== Bud site selection protein 3 (BUD3), Saccharomyces cerevisiae ==

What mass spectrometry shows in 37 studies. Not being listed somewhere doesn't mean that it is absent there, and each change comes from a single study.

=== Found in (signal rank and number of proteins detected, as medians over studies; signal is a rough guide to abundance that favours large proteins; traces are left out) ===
cultured cells	no. 1900 of 3700 (33 studies, middle half 1300 to 2200)

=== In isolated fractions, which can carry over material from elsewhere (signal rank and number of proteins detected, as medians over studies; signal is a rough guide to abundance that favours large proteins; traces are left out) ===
cultured cells, crude membranes	no. 470 of 3500 (1 study)
cultured cells, carbonate-washed membranes	no. 600 of 2900 (1 study)
cultured cells, chromatin	no. 1000 of 4300 (2 studies, 970 to 1100)

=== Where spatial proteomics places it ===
plasma membrane	yeast cells

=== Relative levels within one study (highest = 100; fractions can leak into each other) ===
fractions of cultured cells: ER membranes, Rtn1 immunoisolation 100, crude membranes 84, carbonate-washed membranes 76, whole 57

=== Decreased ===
tunicamycin (4 h) vs untreated — wild-type Saccharomyces cerevisiae cells grown in SCD medium — 1.5-fold (n=4)

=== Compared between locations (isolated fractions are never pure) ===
Elo3-isolated ER membranes vs whole cell lysate — Saccharomyces cerevisiae cells expressing Elo3 bait grown in SCD complete medium — 1.3-fold higher (n=3)
Rtn1-isolated ER membranes vs whole cell lysate — Saccharomyces cerevisiae cells expressing Rtn1 bait grown in SCD complete medium — 1.5-fold higher (n=3)

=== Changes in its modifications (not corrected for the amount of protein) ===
S10 phosphorylation (P25558): nitrogen starvation vs exponential growth, wild type — Saccharomyces cerevisiae wild-type cells grown in synthetic dextrose complete medium — 1.5-fold higher (n=6)
S1075 phosphorylation (P25558): 8 days of starvation vs exponential growth, both untreated — Saccharomyces cerevisiae cells grown in SD medium — 19-fold lower (n=3)
S1075 phosphorylation (P25558): starvation vs exponential growth — Saccharomyces cerevisiae BY4741 cells — 15-fold lower (n=2)
S1085 phosphorylation (P25558): 8 days of starvation vs exponential growth, both untreated — Saccharomyces cerevisiae cells grown in SD medium — 12-fold lower (n=3)
S1085 phosphorylation (P25558): starvation vs exponential growth — Saccharomyces cerevisiae BY4741 cells — 1.6-fold lower (n=2)
S1110 phosphorylation (P25558): heat shock vs exponential growth, both untreated — Saccharomyces cerevisiae cells grown in SD medium — 7.8-fold higher (n=3)
S1149 phosphorylation (P25558): rim15 deletion vs wild type, both treated with rapamycin for 1 h — Saccharomyces cerevisiae cells grown in synthetic dextrose complete medium — 2-fold higher (n=3)
S1149 phosphorylation (P25558): nocodazole mitotic arrest (90 min) vs early S-phase (30 min) after release from G1 — W303 Saccharomyces cerevisiae cells synchronized in G1 with alpha factor and released — 1.4-fold higher (n=3)
S1149 phosphorylation (P25558): PKA inhibitor vs untreated, in exponential growth — Saccharomyces cerevisiae cells grown in SD medium — 3.1-fold lower (n=3)
S1183 phosphorylation (P25558): starvation vs exponential growth — Saccharomyces cerevisiae BY4741 cells — 2-fold lower (n=2)
S1219 phosphorylation (P25558): nitrogen starvation vs exponential growth, wild type — Saccharomyces cerevisiae wild-type cells grown in synthetic dextrose complete medium — 1.6-fold lower (n=6)
S1228 phosphorylation (P25558): starvation vs exponential growth — Saccharomyces cerevisiae BY4741 cells — 3-fold lower (n=2)
S1276 phosphorylation (P25558): rim15 deletion vs wild type, both treated with rapamycin for 1 h — Saccharomyces cerevisiae cells grown in synthetic dextrose complete medium — 3-fold lower (n=3)
S1443 phosphorylation (P25558): starvation vs exponential growth — Saccharomyces cerevisiae BY4741 cells — 100-fold lower (n=2)
S1449 phosphorylation (P25558): rim15 deletion vs wild type, both treated with rapamycin for 1 h — Saccharomyces cerevisiae cells grown in synthetic dextrose complete medium — 4.5-fold higher (n=3)
S1449 phosphorylation (P25558): nitrogen starvation vs exponential growth, wild type — Saccharomyces cerevisiae wild-type cells grown in synthetic dextrose complete medium — 7.3-fold higher (n=6)
S1500 phosphorylation (P25558): heat shock vs exponential growth, both untreated — Saccharomyces cerevisiae cells grown in SD medium — quantified only in exponential untreated (n=3)
S1500 phosphorylation (P25558): nitrogen starvation vs exponential growth, wild type — Saccharomyces cerevisiae wild-type cells grown in synthetic dextrose complete medium — 1.5-fold lower (n=6)
S1500 phosphorylation (P25558): starvation vs exponential growth — Saccharomyces cerevisiae BY4741 cells — 2.3-fold lower (n=2)
S1501 phosphorylation (P25558): PKA inhibitor vs untreated, in exponential growth — Saccharomyces cerevisiae cells grown in SD medium — 3.1-fold higher (n=3)
S1501 phosphorylation (P25558): starvation vs exponential growth — Saccharomyces cerevisiae BY4741 cells — quantified only in Exponential (n=2)
S1515 phosphorylation (P25558): starvation vs exponential growth — Saccharomyces cerevisiae BY4741 cells — quantified only in Exponential (n=2)
S1527 phosphorylation (P25558): nitrogen starvation vs exponential growth, wild type — Saccharomyces cerevisiae wild-type cells grown in synthetic dextrose complete medium — 1.7-fold lower (n=6)
S1559 phosphorylation (P25558): nitrogen starvation vs exponential growth, wild type — Saccharomyces cerevisiae wild-type cells grown in synthetic dextrose complete medium — 1.5-fold lower (n=6)
S1589 phosphorylation (P25558): nitrogen starvation vs exponential growth, wild type — Saccharomyces cerevisiae wild-type cells grown in synthetic dextrose complete medium — 1.6-fold lower (n=6)
S1589 phosphorylation (P25558): starvation vs exponential growth — Saccharomyces cerevisiae BY4741 cells — 4.8-fold lower (n=2)
S1603 phosphorylation (P25558): nocodazole mitotic arrest (90 min) vs early S-phase (30 min) after release from G1 — W303 Saccharomyces cerevisiae cells synchronized in G1 with alpha factor and released — 4.3-fold higher (n=3)
S1603 phosphorylation (P25558): heat shock vs exponential growth, both untreated — Saccharomyces cerevisiae cells grown in SD medium — 3.4-fold higher (n=3)
S1603 phosphorylation (P25558): nitrogen starvation vs exponential growth, wild type — Saccharomyces cerevisiae wild-type cells grown in synthetic dextrose complete medium — 1.6-fold lower (n=6)
S1603 phosphorylation (P25558): starvation vs exponential growth — Saccharomyces cerevisiae BY4741 cells — 2.3-fold lower (n=2)
S1614 phosphorylation (P25558): nocodazole mitotic arrest (90 min) vs early S-phase (30 min) after release from G1 — W303 Saccharomyces cerevisiae cells synchronized in G1 with alpha factor and released — 1.4-fold higher (n=3)
S1614 phosphorylation (P25558): starvation vs exponential growth — Saccharomyces cerevisiae BY4741 cells — 10-fold lower (n=2)
S760 phosphorylation (P25558): nitrogen starvation vs exponential growth, wild type — Saccharomyces cerevisiae wild-type cells grown in synthetic dextrose complete medium — 1.5-fold higher (n=6)
S763 phosphorylation (P25558): starvation vs exponential growth — Saccharomyces cerevisiae BY4741 cells — quantified only in Exponential (n=2)
S766 phosphorylation (P25558): starvation vs exponential growth — Saccharomyces cerevisiae BY4741 cells — quantified only in Exponential (n=2)
S777 phosphorylation (P25558): 8 days of starvation vs exponential growth, both untreated — Saccharomyces cerevisiae cells grown in SD medium — 4.7-fold lower (n=3)
S777 phosphorylation (P25558): nitrogen starvation vs exponential growth, wild type — Saccharomyces cerevisiae wild-type cells grown in synthetic dextrose complete medium — 1.9-fold lower (n=6)
S777 phosphorylation (P25558): starvation vs exponential growth — Saccharomyces cerevisiae BY4741 cells — 1.7-fold lower (n=2)
S786 phosphorylation (P25558): nitrogen starvation vs exponential growth, wild type — Saccharomyces cerevisiae wild-type cells grown in synthetic dextrose complete medium — 2.5-fold higher (n=6)
S789 phosphorylation (P25558): 8 days of starvation vs exponential growth, both untreated — Saccharomyces cerevisiae cells grown in SD medium — quantified only in exponential untreated (n=3)
S794 phosphorylation (P25558): 8 days of starvation vs exponential growth, both untreated — Saccharomyces cerevisiae cells grown in SD medium — 3.3-fold lower (n=3)
S794 phosphorylation (P25558): nitrogen starvation vs exponential growth, wild type — Saccharomyces cerevisiae wild-type cells grown in synthetic dextrose complete medium — 3.2-fold lower (n=6)
S796 phosphorylation (P25558): nitrogen starvation vs exponential growth, wild type — Saccharomyces cerevisiae wild-type cells grown in synthetic dextrose complete medium — 3.3-fold higher (n=6)
S800 phosphorylation (P25558): nitrogen starvation vs exponential growth, wild type — Saccharomyces cerevisiae wild-type cells grown in synthetic dextrose complete medium — 2-fold lower (n=6)
S904 phosphorylation (P25558): nocodazole mitotic arrest (90 min) vs early S-phase (30 min) after release from G1 — W303 Saccharomyces cerevisiae cells synchronized in G1 with alpha factor and released — 3.1-fold higher (n=3)
S913 phosphorylation (P25558): nocodazole mitotic arrest (90 min) vs early S-phase (30 min) after release from G1 — W303 Saccharomyces cerevisiae cells synchronized in G1 with alpha factor and released — 1.4-fold higher (n=3)
S913 phosphorylation (P25558): nitrogen starvation vs exponential growth, wild type — Saccharomyces cerevisiae wild-type cells grown in synthetic dextrose complete medium — 1.7-fold lower (n=6)
S966 phosphorylation (P25558): rapamycin for 1 h vs untreated, in npr1 deletion cells — Saccharomyces cerevisiae cells grown in synthetic dextrose complete medium — 1.8-fold lower (n=3)
S966 phosphorylation (P25558): nitrogen starvation vs exponential growth, wild type — Saccharomyces cerevisiae wild-type cells grown in synthetic dextrose complete medium — 1.7-fold lower (n=6)
T1044 phosphorylation (P25558): nitrogen starvation vs exponential growth, wild type — Saccharomyces cerevisiae wild-type cells grown in synthetic dextrose complete medium — 1.9-fold lower (n=6)
T1137 phosphorylation (P25558): nitrogen starvation vs exponential growth, wild type — Saccharomyces cerevisiae wild-type cells grown in synthetic dextrose complete medium — 1.9-fold lower (n=6)
T1143 phosphorylation (P25558): nitrogen starvation vs exponential growth, wild type — Saccharomyces cerevisiae wild-type cells grown in synthetic dextrose complete medium — 2.6-fold lower (n=6)
T1157 phosphorylation (P25558): PKA inhibitor vs untreated, in exponential growth — Saccharomyces cerevisiae cells grown in SD medium — 2.1-fold higher (n=3)
T1337 phosphorylation (P25558): nitrogen starvation vs exponential growth, wild type — Saccharomyces cerevisiae wild-type cells grown in synthetic dextrose complete medium — 1.5-fold lower (n=6)
T1447 phosphorylation (P25558): nitrogen starvation vs exponential growth, wild type — Saccharomyces cerevisiae wild-type cells grown in synthetic dextrose complete medium — 1.8-fold lower (n=6)
T1454 phosphorylation (P25558): nitrogen starvation vs exponential growth, wild type — Saccharomyces cerevisiae wild-type cells grown in synthetic dextrose complete medium — 1.8-fold higher (n=6)
T1504 phosphorylation (P25558): heat shock vs exponential growth, both untreated — Saccharomyces cerevisiae cells grown in SD medium — quantified only in heat shock untreated (n=3)
T1504 phosphorylation (P25558): starvation vs exponential growth — Saccharomyces cerevisiae BY4741 cells — quantified only in Exponential (n=2)
T1571 phosphorylation (P25558): nitrogen starvation vs exponential growth, wild type — Saccharomyces cerevisiae wild-type cells grown in synthetic dextrose complete medium — 1.9-fold lower (n=6)